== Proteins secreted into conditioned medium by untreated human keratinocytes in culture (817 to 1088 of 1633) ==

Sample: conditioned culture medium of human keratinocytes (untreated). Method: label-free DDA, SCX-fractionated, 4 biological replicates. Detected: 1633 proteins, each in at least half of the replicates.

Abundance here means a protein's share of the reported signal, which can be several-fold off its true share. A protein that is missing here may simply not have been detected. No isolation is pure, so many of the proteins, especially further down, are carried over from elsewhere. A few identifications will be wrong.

V-type proton ATPase catalytic subunit A (ATP6V1A): 38 ppm, annotated in: cytoplasm and cytosol; MAM domain-containing protein 2 (MAMDC2): 38 ppm, annotated in: secreted and extracellular space; Putative phospholipase B-like 2 (PLBD2): 38 ppm, annotated in: lysosome; 26S proteasome regulatory subunit 4 (PSMC1): 38 ppm, annotated in: cytoplasm and nucleus; Succinyl-CoA:3-ketoacid coenzyme A transferase 1, mitochondrial (OXCT1): 38 ppm, annotated in: mitochondrion; 26S proteasome regulatory subunit 10B (PSMC6): 38 ppm, annotated in: cytoplasm and nucleus; Cysteine and histidine-rich domain-containing protein 1 (CHORDC1): 37 ppm; BOS complex subunit NOMO2 (NOMO2/NOMO1/NOMO3): 37 ppm, annotated in: endoplasmic reticulum; Acid ceramidase (ASAH1): 37 ppm, annotated in: lysosome and secreted; Nucleosome assembly protein 1-like 1 (NAP1L1): 37 ppm, annotated in: nucleus and melanosome; Small nuclear ribonucleoprotein Sm D2 (SNRPD2): 37 ppm, annotated in: cytoplasm and cytosol; Neuropilin-2 (NRP2): 36 ppm, annotated in: membrane and secreted; Collagen alpha-1(XVI) chain (COL16A1): 36 ppm, annotated in: secreted and extracellular space; Dermcidin (DCD): 36 ppm, seen in 3 of 4, annotated in: secreted and membrane; ATP synthase F(1) complex subunit alpha, mitochondrial (ATP5F1A): 36 ppm, annotated in: mitochondrion and cell membrane; Heterogeneous nuclear ribonucleoproteins C1/C2 (HNRNPC): 36 ppm, annotated in: nucleus; Testican-1 (SPOCK1): 36 ppm, annotated in: secreted and extracellular space; Methionine adenosyltransferase 2 subunit beta (MAT2B): 36 ppm; Glucosamine-6-phosphate deaminase 2 (GNPDA2): 35 ppm, annotated in: cytoplasm; Myosin light polypeptide 6 (MYL6): 35 ppm; GrpE protein homolog 1, mitochondrial (GRPEL1): 35 ppm, annotated in: mitochondrion; 3'(2'),5'-bisphosphate nucleotidase 1 (BPNT1): 35 ppm; Flavin reductase (NADPH) (BLVRB): 35 ppm, annotated in: cytoplasm.
Cystatin-M (CST6): 34 ppm, annotated in: secreted; ATP-binding cassette sub-family E member 1 (ABCE1): 34 ppm, annotated in: cytoplasm and mitochondrion; SUMO-conjugating enzyme UBC9 (UBE2I): 34 ppm, annotated in: nucleus and cytoplasm; Protein arginine N-methyltransferase 5 (PRMT5): 34 ppm, annotated in: cytoplasm and nucleus; Carboxypeptidase E (CPE): 33 ppm, annotated in: cytoplasmic vesicle and secretory vesicle; Phosphoserine phosphatase (PSPH): 33 ppm, annotated in: cytoplasm and cytosol; Low molecular weight phosphotyrosine protein phosphatase (ACP1): 33 ppm, annotated in: cytoplasm; Poly(rC)-binding protein 2 (PCBP2): 33 ppm, annotated in: nucleus and cytoplasm; Small ribosomal subunit protein uS9 (RPS16): 33 ppm, annotated in: cytoplasm and nucleus; Interleukin-1 receptor accessory protein (IL1RAP): 32 ppm, annotated in: cell membrane and secreted; Splicing factor 3A subunit 1 (SF3A1): 32 ppm, annotated in: nucleus; Glycylpeptide N-tetradecanoyltransferase 1 (NMT1): 32 ppm, annotated in: cytoplasm and cytosol; 6-phosphogluconolactonase (PGLS): 32 ppm, annotated in: cytoplasm; Eukaryotic translation initiation factor 3 subunit H (EIF3H): 32 ppm, annotated in: cytoplasm; Eukaryotic translation initiation factor 2A (EIF2A): 32 ppm, seen in 3 of 4; Aldo-keto reductase family 1 member C1 (AKR1C1): 32 ppm, annotated in: cytoplasm and cytosol; Optineurin (OPTN): 32 ppm, annotated in: cytoplasm and perinuclear region; Neurofascin (NFASC): 32 ppm, annotated in: cell membrane and cell junction; Peptidyl-prolyl cis-trans isomerase-like 1 (PPIL1): 32 ppm, annotated in: nucleus; Ras suppressor protein 1 (RSU1): 32 ppm; Cadherin-11 (CDH11): 32 ppm, annotated in: cell membrane; Nuclear autoantigenic sperm protein (NASP): 32 ppm, annotated in: cytoplasm and nucleus; Glycogenin-1 (GYG1): 31 ppm, seen in 3 of 4, annotated in: cytoplasm and nucleus.
Kallikrein-11 (KLK11): 31 ppm, annotated in: secreted and Golgi; Catenin beta-1 (CTNNB1): 31 ppm, annotated in: cytoplasm and nucleus; Serine/threonine-protein phosphatase CPPED1 (CPPED1): 31 ppm, annotated in: cytoplasm; C-X-C motif chemokine 16 (CXCL16): 31 ppm, annotated in: cell membrane and secreted; Thymidine phosphorylase (TYMP): 31 ppm; Serine hydroxymethyltransferase, mitochondrial (SHMT2): 31 ppm, annotated in: mitochondrion and cytoplasm; Histone-binding protein RBBP7 (RBBP7): 31 ppm, annotated in: nucleus; Stromal cell-derived factor 2-like protein 1 (SDF2L1): 31 ppm, annotated in: endoplasmic reticulum; Apoptosis inhibitor 5 (API5): 31 ppm, annotated in: nucleus and cytoplasm; Na(+)/H(+) exchange regulatory cofactor NHE-RF1 (NHERF1): 31 ppm, annotated in: cytoplasm and apical cell membrane; General vesicular transport factor p115 (USO1): 31 ppm, annotated in: cytoplasm and cytosol; Ras-related protein Rab-11B (RAB11B/RAB11A): 31 ppm, annotated in: recycling endosome membrane and cytoplasmic vesicle; Neurotrimin (NTM): 30 ppm, annotated in: cell membrane; UBX domain-containing protein 1 (UBXN1): 30 ppm, annotated in: cytoplasm; Far upstream element-binding protein 2 (KHSRP): 30 ppm, annotated in: nucleus and cytoplasm; Angiogenin (ANG): 30 ppm, annotated in: secreted and nucleus; Growth factor receptor-bound protein 2 (GRB2): 30 ppm, annotated in: nucleus and cytoplasm; Dermokine (DMKN): 30 ppm, annotated in: secreted; Specifically androgen-regulated gene protein (SARG): 30 ppm, seen in 3 of 4, annotated in: cytoplasm; 3-hydroxyisobutyryl-CoA hydrolase, mitochondrial (HIBCH): 30 ppm, annotated in: mitochondrion; Small ribosomal subunit protein uS2 (RPSA): 30 ppm, annotated in: cell membrane and cytoplasm; Fructose-2,6-bisphosphatase TIGAR (TIGAR): 30 ppm, annotated in: cytoplasm and nucleus; Phosphoacetylglucosamine mutase (PGM3): 30 ppm.
Serine/threonine-protein phosphatase 5 (PPP5C): 30 ppm, annotated in: nucleus and cytoplasm; Peptidyl-prolyl cis-trans isomerase F, mitochondrial (PPIF): 30 ppm, annotated in: mitochondrion; ADP-ribosylhydrolase ARH3 (ADPRS): 30 ppm, annotated in: nucleus and cytoplasm; Small acidic protein (SMAP): 30 ppm; Caprin-1 (CAPRIN1): 29 ppm, seen in 3 of 4, annotated in: cytoplasm and cytoplasmic ribonucleoprotein granule; Serine/threonine-protein kinase PAK 2 (PAK2): 29 ppm, seen in 3 of 4, annotated in: cytoplasm and nucleus; UDP-glucuronic acid decarboxylase 1 (UXS1): 29 ppm, seen in 3 of 4, annotated in: Golgi; Fumarylacetoacetase (FAH): 29 ppm; Palmitoyl-protein thioesterase 1 (PPT1): 29 ppm, seen in 3 of 4, annotated in: lysosome and secreted; 26S proteasome non-ATPase regulatory subunit 9 (PSMD9): 29 ppm; Rho GTPase-activating protein 1 (ARHGAP1): 29 ppm, annotated in: cytoplasm; Deaminated glutathione amidase (NIT1): 29 ppm, annotated in: mitochondrion and cytoplasm; Epidermal growth factor receptor kinase substrate 8-like protein 2 (EPS8L2): 29 ppm, annotated in: cytoplasm and cell projection; Protein NipSnap homolog 3A (NIPSNAP3A): 28 ppm, annotated in: cytoplasm and cytosol; CAP-Gly domain-containing linker protein 1 (CLIP1): 28 ppm, annotated in: cytoplasm and cytoskeleton; Jupiter microtubule associated homolog 1 (JPT1): 28 ppm, annotated in: nucleus and cytoplasm; DnaJ homolog subfamily C member 10 (DNAJC10): 28 ppm, annotated in: endoplasmic reticulum; Disintegrin and metalloproteinase domain-containing protein 19 (ADAM19): 28 ppm, annotated in: membrane; 26S proteasome non-ATPase regulatory subunit 4 (PSMD4): 28 ppm; Osteoclast-stimulating factor 1 (OSTF1): 28 ppm, seen in 3 of 4, annotated in: cytoplasm; Involucrin (IVL): 28 ppm, annotated in: cytoplasm; Calcium-activated chloride channel regulator 2 (CLCA2): 28 ppm, annotated in: cell membrane and basal cell membrane; TIP41-like protein (TIPRL): 28 ppm, annotated in: cytoplasm.
D-dopachrome decarboxylase (DDT/DDTL): 28 ppm, annotated in: cytoplasm; Protein delta homolog 2 (DLK2): 28 ppm, annotated in: membrane; Large ribosomal subunit protein eL30 (RPL30): 28 ppm, annotated in: cytoplasm; Argininosuccinate lyase (ASL): 28 ppm; COP9 signalosome complex subunit 1 (GPS1): 28 ppm, annotated in: cytoplasm and nucleus; N-acetyl-D-glucosamine kinase (NAGK): 28 ppm; Nardilysin (NRDC): 28 ppm, annotated in: mitochondrion and cell projection; Density-regulated protein (DENR): 28 ppm, annotated in: cytoplasm; GMP reductase 2 (GMPR2): 28 ppm; Nucleotide exchange factor SIL1 (SIL1): 28 ppm, annotated in: endoplasmic reticulum; COP9 signalosome complex subunit 4 (COPS4): 28 ppm, annotated in: cytoplasm and nucleus; BTB/POZ domain-containing protein KCTD12 (KCTD12): 28 ppm, annotated in: presynaptic cell membrane and postsynaptic cell membrane; Small ribosomal subunit protein uS5 (RPS2): 28 ppm, annotated in: cytoplasm and nucleus; DNA-directed RNA polymerases I, II, and III subunit RPABC3 (POLR2H): 27 ppm, annotated in: nucleus and nucleolus; Aminoacyl tRNA synthase complex-interacting multifunctional protein 1 (AIMP1): 27 ppm, annotated in: nucleus and cytoplasm; Echinoderm microtubule-associated protein-like 2 (EML2): 27 ppm, annotated in: cytoplasm and cytoskeleton; Eukaryotic translation initiation factor 1A, X-chromosomal (EIF1AX/EIF1AY): 27 ppm, annotated in: cytoplasm; Cell division control protein 42 homolog (CDC42): 27 ppm, annotated in: cell membrane and cytoplasm; Poly(U)-binding-splicing factor PUF60 (PUF60): 27 ppm, annotated in: nucleus; 26S proteasome non-ATPase regulatory subunit 7 (PSMD7): 27 ppm; Sorting nexin-1 (SNX1): 27 ppm, seen in 3 of 4, annotated in: endosome membrane and Golgi; Prefoldin subunit 3 (VBP1): 27 ppm, annotated in: cytoplasm and nucleus; Semaphorin-3F (SEMA3F): 27 ppm, annotated in: secreted.
COP9 signalosome complex subunit 5 (COPS5): 26 ppm, annotated in: cytoplasm and cytosol; Mitotic checkpoint protein BUB3 (BUB3): 26 ppm, annotated in: nucleus and chromosome; Vascular endothelial growth factor A, long form (VEGFA): 26 ppm, annotated in: cytoplasm and nucleus; COP9 signalosome complex subunit 6 (COPS6): 26 ppm, annotated in: nucleus and cytoplasm; Hydroxyacyl-coenzyme A dehydrogenase, mitochondrial (HADH): 26 ppm, annotated in: mitochondrion; Aspartyl aminopeptidase (DNPEP): 26 ppm, annotated in: cytoplasm; Reticulon-4 (RTN4): 26 ppm, annotated in: endoplasmic reticulum and cell membrane; Proteasome activator complex subunit 3 (PSME3): 26 ppm, annotated in: nucleus and cytoplasm; Alpha-galactosidase A (GLA): 26 ppm, annotated in: lysosome; Prefoldin subunit 2 (PFDN2): 26 ppm, seen in 3 of 4, annotated in: nucleus and cytoplasm; Ribosome-binding protein 1 (RRBP1): 26 ppm, annotated in: endoplasmic reticulum; CUB domain-containing protein 1 (CDCP1): 26 ppm, annotated in: cell membrane and secreted; Crk-like protein (CRKL): 26 ppm; Peptidyl-prolyl cis-trans isomerase C (PPIC): 25 ppm, annotated in: cytoplasm; Adhesion G-protein coupled receptor G6 (ADGRG6): 25 ppm, annotated in: cell membrane; Tubulin beta-3 chain (TUBB3): 25 ppm, annotated in: cytoplasm and cytoskeleton; Splicing factor 3A subunit 3 (SF3A3): 25 ppm, annotated in: nucleus; Protocadherin-1 (PCDH1): 25 ppm, annotated in: cell junction and cell membrane; SEC23-interacting protein (SEC23IP): 25 ppm, seen in 2 of 4, annotated in: cytoplasmic vesicle and copii-coated vesicle membrane; Spondin-2 (SPON2): 25 ppm, annotated in: secreted and extracellular space; Phosphatidylinositol transfer protein alpha isoform (PITPNA): 25 ppm, seen in 3 of 4, annotated in: cytoplasm and nucleus; Splicing factor 3B subunit 1 (SF3B1): 25 ppm, seen in 3 of 4, annotated in: nucleus; Exportin-1 (XPO1): 25 ppm, annotated in: cytoplasm and nucleus.
Secernin-1 (SCRN1): 25 ppm, annotated in: cytoplasm; Splicing factor, proline- and glutamine-rich (SFPQ): 25 ppm, annotated in: nucleus and cytoplasm; Vacuolar protein sorting-associated protein 29 (VPS29): 25 ppm, seen in 3 of 4, annotated in: cytoplasm and membrane; Metalloproteinase inhibitor 3 (TIMP3): 25 ppm, annotated in: secreted and extracellular space; Sorting nexin-6 (SNX6): 25 ppm, annotated in: early endosome and early endosome membrane; Glucosamine-6-phosphate deaminase 1 (GNPDA1): 24 ppm, annotated in: cytoplasm; Protein phosphatase 1 regulatory subunit 14B (PPP1R14B): 24 ppm, annotated in: cytoplasm; Ubiquitin-like protein ISG15 (ISG15): 24 ppm, annotated in: cytoplasm and secreted; Desmoglein-1 (DSG1): 24 ppm, seen in 3 of 4, annotated in: cell membrane and cell junction; Tubulin-folding cofactor B (TBCB): 24 ppm, annotated in: cytoplasm and cytoskeleton; Protein bicaudal D homolog 2 (BICD2): 24 ppm, annotated in: Golgi and cytoplasm; Rho GDP-dissociation inhibitor 2 (ARHGDIB): 24 ppm, annotated in: cytoplasm and cytosol; Vasorin (VASN): 24 ppm, annotated in: membrane and secreted; JmjC domain-containing protein 8 (JMJD8): 24 ppm, annotated in: endoplasmic reticulum and cytoplasm; Kallikrein-9 (KLK9): 24 ppm, seen in 3 of 4, annotated in: secreted; 26S proteasome non-ATPase regulatory subunit 14 (PSMD14): 24 ppm; Small ribosomal subunit protein uS17 (RPS11): 24 ppm, seen in 3 of 4, annotated in: cytoplasm and nucleus; ATP-dependent RNA helicase A (DHX9): 24 ppm, seen in 3 of 4, annotated in: nucleus and nucleoplasm; F-box only protein 2 (FBXO2): 24 ppm, annotated in: cytoplasm and microsome membrane; Tyrosine--tRNA ligase, cytoplasmic (YARS1): 24 ppm, annotated in: cytoplasm and nucleus; Histone-binding protein RBBP4 (RBBP4): 24 ppm, annotated in: nucleus and chromosome; Carbohydrate sulfotransferase 3 (CHST3): 24 ppm, annotated in: Golgi; Protein farnesyltransferase/geranylgeranyltransferase type-1 subunit alpha (FNTA): 24 ppm.
Inorganic pyrophosphatase 2, mitochondrial (PPA2): 24 ppm, annotated in: mitochondrion; Dihydropteridine reductase (QDPR): 24 ppm, seen in 3 of 4; Caspase-14 (CASP14): 24 ppm, annotated in: cytoplasm and nucleus; Small nuclear ribonucleoprotein Sm D3 (SNRPD3): 24 ppm, annotated in: cytoplasm and cytosol; COP9 signalosome complex subunit 3 (COPS3): 23 ppm, annotated in: cytoplasm and nucleus; Uroporphyrinogen decarboxylase (UROD): 23 ppm, annotated in: cytoplasm and cytosol; Platelet-activating factor acetylhydrolase IB subunit alpha2 (PAFAH1B2): 23 ppm, annotated in: cytoplasm; Disintegrin and metalloproteinase domain-containing protein 15 (ADAM15): 23 ppm, annotated in: endomembrane system and cell junction; Small ribosomal subunit protein uS13 (RPS18): 23 ppm, annotated in: cytoplasm; eIF5-mimic protein 1 (BZW2): 23 ppm, annotated in: cytoplasm; Bleomycin hydrolase (BLMH): 23 ppm, annotated in: cytoplasm and cytoplasmic granule; Guanylate-binding protein 1 (GBP1): 23 ppm, annotated in: cytoplasmic vesicle membrane and Golgi; Nucleoprotein TPR (TPR): 23 ppm, annotated in: nucleus and nuclear pore complex; Heterogeneous nuclear ribonucleoprotein D-like (HNRNPDL): 23 ppm, annotated in: nucleus and cytoplasm; BRISC complex subunit Abraxas 2 (ABRAXAS2): 23 ppm, seen in 2 of 4, annotated in: cytoplasm and nucleus; BAR/IMD domain-containing adapter protein 2-like 1 (BAIAP2L1): 23 ppm, seen in 3 of 4, annotated in: cytoplasm and cytoskeleton; Splicing factor U2AF 65 kDa subunit (U2AF2): 23 ppm, annotated in: nucleus; Cytoplasmic FMR1-interacting protein 1 (CYFIP1): 23 ppm, annotated in: cytoplasm and perinuclear region; Small nuclear ribonucleoprotein-associated proteins B and B' (SNRPB/SNRPN): 23 ppm, annotated in: cytoplasm and cytosol; Large ribosomal subunit protein eL27 (RPL27): 23 ppm, seen in 3 of 4, annotated in: cytoplasm and cytosol; High mobility group protein HMG-I/HMG-Y (HMGA1): 22 ppm, annotated in: nucleus and chromosome; AP-2 complex subunit beta (AP2B1): 22 ppm, annotated in: cell membrane and membrane; Large ribosomal subunit protein uL5 (RPL11): 22 ppm, annotated in: nucleus and nucleolus.
Protein S100-A4 (S100A4): 22 ppm, annotated in: secreted and nucleus; Platelet-derived growth factor subunit A (PDGFA): 22 ppm, annotated in: secreted; Extended synaptotagmin-1 (ESYT1): 22 ppm, seen in 3 of 4, annotated in: endoplasmic reticulum and cell membrane; Methylosome protein WDR77 (WDR77): 22 ppm, annotated in: nucleus and cytoplasm; Protein disulfide isomerase CRELD2 (CRELD2): 22 ppm, seen in 3 of 4, annotated in: endoplasmic reticulum; Complement C1q tumor necrosis factor-related protein 1 (C1QTNF1): 22 ppm, annotated in: secreted; STE20-like serine/threonine-protein kinase (SLK): 22 ppm, seen in 3 of 4, annotated in: cytoplasm; Adenylosuccinate lyase (ADSL): 21 ppm; GTP:AMP phosphotransferase AK3, mitochondrial (AK3): 21 ppm, annotated in: mitochondrion; U1 small nuclear ribonucleoprotein A (SNRPA): 21 ppm, seen in 3 of 4, annotated in: nucleus; GDP-L-fucose synthase (GFUS): 21 ppm; Probable ATP-dependent RNA helicase DDX6 (DDX6): 21 ppm, annotated in: cytoplasm and p-body; Heterogeneous nuclear ribonucleoprotein A3 (HNRNPA3): 21 ppm, seen in 3 of 4, annotated in: nucleus; Tyrosine-protein phosphatase non-receptor type 11 (PTPN11): 21 ppm, annotated in: cytoplasm and nucleus; Transforming protein RhoA (RHOA): 21 ppm, annotated in: cell membrane and cytoplasm; Importin-9 (IPO9): 21 ppm, annotated in: cytoplasm and nucleus; Caspase-3 (CASP3): 20 ppm, annotated in: cytoplasm; Lysosomal protective protein (CTSA): 20 ppm, annotated in: lysosome; Signal transducer and activator of transcription 1-alpha/beta (STAT1): 20 ppm, annotated in: cytoplasm and nucleus; Nucleoredoxin (NXN): 20 ppm, annotated in: cytoplasm and cytosol; Dipeptidyl peptidase 9 (DPP9): 20 ppm, annotated in: cytoplasm and cytosol; Methionine aminopeptidase 1 (METAP1): 20 ppm, seen in 3 of 4, annotated in: cytoplasm; Tax1-binding protein 3 (TAX1BP3): 20 ppm, annotated in: cytoplasm and nucleus.
Alpha-soluble NSF attachment protein (NAPA): 20 ppm, annotated in: cell membrane; Large ribosomal subunit protein P2 (RPLP2): 20 ppm; Heterogeneous nuclear ribonucleoprotein L (HNRNPL): 20 ppm, annotated in: nucleus and nucleoplasm; Stromelysin-1 (MMP3): 20 ppm, annotated in: secreted and extracellular space; Protein phosphatase 1 regulatory subunit 7 (PPP1R7): 20 ppm, annotated in: nucleus; Methionine aminopeptidase 2 (METAP2): 20 ppm, seen in 3 of 4, annotated in: cytoplasm; Prostaglandin reductase 1 (PTGR1): 20 ppm, annotated in: cytoplasm; Plexin domain-containing protein 2 (PLXDC2): 20 ppm, annotated in: membrane; Receptor-type tyrosine-protein phosphatase S (PTPRS): 20 ppm, annotated in: cell membrane and cell projection; Four and a half LIM domains protein 3 (FHL3): 20 ppm, seen in 3 of 4, annotated in: nucleus and cytoplasm; Lysosomal alpha-mannosidase (MAN2B1): 20 ppm, annotated in: lysosome; PEST proteolytic signal-containing nuclear protein (PCNP): 19 ppm, seen in 3 of 4, annotated in: nucleus; Small ribosomal subunit protein eS28 (RPS28): 19 ppm, seen in 2 of 4, annotated in: cytoplasm and cytosol; Insulin-degrading enzyme (IDE): 19 ppm, annotated in: cytoplasm and cytosol; NudC domain-containing protein 1 (NUDCD1): 19 ppm, annotated in: cytoplasm and nucleus; Mitogen-activated protein kinase 14 (MAPK14): 19 ppm, annotated in: cytoplasm and nucleus; Protein SGT1 homolog (SUGT1): 19 ppm, annotated in: cytoplasm and nucleus; Signal recognition particle 9 kDa protein (SRP9): 19 ppm, annotated in: cytoplasm; Argininosuccinate synthase (ASS1): 19 ppm, seen in 3 of 4, annotated in: cytoplasm and cytosol; Eukaryotic translation initiation factor 3 subunit M (EIF3M): 19 ppm, annotated in: cytoplasm; Importin subunit alpha-3 (KPNA4): 19 ppm, annotated in: cytoplasm and nucleus; RNA-binding protein FUS (FUS): 19 ppm, seen in 3 of 4, annotated in: nucleus; AP-2 complex subunit alpha-1 (AP2A1): 19 ppm, annotated in: cell membrane and membrane.
Nectin-2 (NECTIN2): 19 ppm, annotated in: cell membrane; CD2-associated protein (CD2AP): 19 ppm, annotated in: cytoplasm and cytoskeleton; N-acetylglucosamine-1-phosphotransferase subunit gamma (GNPTG): 19 ppm, annotated in: secreted and Golgi; Peptidyl-prolyl cis-trans isomerase FKBP5 (FKBP5): 19 ppm, annotated in: cytoplasm and nucleus; Geranylgeranyl transferase type-2 subunit alpha (RABGGTA): 19 ppm; Small ribosomal subunit protein eS25 (RPS25): 19 ppm, seen in 3 of 4, annotated in: cytoplasm; Prolyl 4-hydroxylase subunit alpha-1 (P4HA1): 19 ppm, annotated in: endoplasmic reticulum; Eukaryotic translation initiation factor 3 subunit D (EIF3D): 19 ppm, annotated in: cytoplasm; Cullin-1 (CUL1): 19 ppm; Gasdermin-A (GSDMA): 18 ppm, annotated in: cytoplasm and perinuclear region; Neurolysin, mitochondrial (NLN): 18 ppm, annotated in: mitochondrion and cytoplasm; Golgi resident protein GCP60 (ACBD3): 18 ppm, annotated in: Golgi and mitochondrion; Non-histone chromosomal protein HMG-14 (HMGN1): 18 ppm, annotated in: nucleus and cytoplasm; Heterogeneous nuclear ribonucleoprotein H (HNRNPH1): 18 ppm, annotated in: nucleus and nucleoplasm; Charged multivesicular body protein 4b (CHMP4B): 18 ppm, annotated in: cytoplasm and cytosol; POC1 centriolar protein homolog B (POC1B): 18 ppm, annotated in: cytoplasm and cytoskeleton; Small ribosomal subunit protein eS4, X isoform (RPS4X): 18 ppm, annotated in: cytoplasm and nucleus; Pregnancy-specific beta-1-glycoprotein 5 (PSG5): 18 ppm, seen in 3 of 4, annotated in: secreted; Serine/threonine-protein phosphatase 2A 55 kDa regulatory subunit B alpha isoform (PPP2R2A): 18 ppm, seen in 3 of 4; Protein disulfide-isomerase A5 (PDIA5): 18 ppm, annotated in: endoplasmic reticulum; 1-phosphatidylinositol 4,5-bisphosphate phosphodiesterase beta-3 (PLCB3): 18 ppm, annotated in: cytoplasm and membrane; Urokinase plasminogen activator surface receptor (PLAUR): 18 ppm, annotated in: cell membrane and cell projection; Protein mago nashi homolog 2 (MAGOHB): 18 ppm, annotated in: nucleus.
Jupiter microtubule associated homolog 2 (JPT2): 18 ppm, seen in 3 of 4, annotated in: cytoplasm and nucleus; High mobility group protein B2 (HMGB2): 18 ppm, annotated in: nucleus and chromosome; Serine--tRNA ligase, cytoplasmic (SARS1): 18 ppm, seen in 3 of 4, annotated in: cytoplasm and nucleus; Protein transport protein Sec23A (SEC23A): 18 ppm, annotated in: cytoplasmic vesicle and copii-coated vesicle membrane; Translin-associated protein X (TSNAX): 18 ppm, seen in 3 of 4, annotated in: cytoplasm and perinuclear region; Ubiquitin-fold modifier 1 (UFM1): 18 ppm, seen in 3 of 4, annotated in: nucleus and cytoplasm; Zinc finger protein 185 (ZNF185): 18 ppm, seen in 3 of 4, annotated in: cytoplasm and cytoskeleton; Ubiquilin-1 (UBQLN1): 18 ppm, annotated in: cytoplasm and nucleus; NIF3-like protein 1 (NIF3L1): 18 ppm, annotated in: cytoplasm and nucleus; Alpha-endosulfine (ENSA): 18 ppm, annotated in: cytoplasm; Large ribosomal subunit protein uL18 (RPL5): 17 ppm, annotated in: cytoplasm and nucleus; PALM2-AKAP2 fusion protein (PALM2AKAP2): 17 ppm, seen in 3 of 4, annotated in: apical cell membrane; N-acetyllactosaminide beta-1,3-N-acetylglucosaminyltransferase 2 (B3GNT2): 17 ppm, annotated in: Golgi; Polypeptide N-acetylgalactosaminyltransferase 10 (GALNT10): 17 ppm, annotated in: Golgi; SUMO-activating enzyme subunit 2 (UBA2): 17 ppm, annotated in: cytoplasm and nucleus; Glutamine--fructose-6-phosphate aminotransferase [isomerizing] 1 (GFPT1): 17 ppm; Kynurenine--oxoglutarate transaminase 3 (KYAT3): 17 ppm; Contactin-1 (CNTN1): 17 ppm, annotated in: cell membrane; Small ribosomal subunit protein uS10 (RPS20): 17 ppm, annotated in: cytoplasm.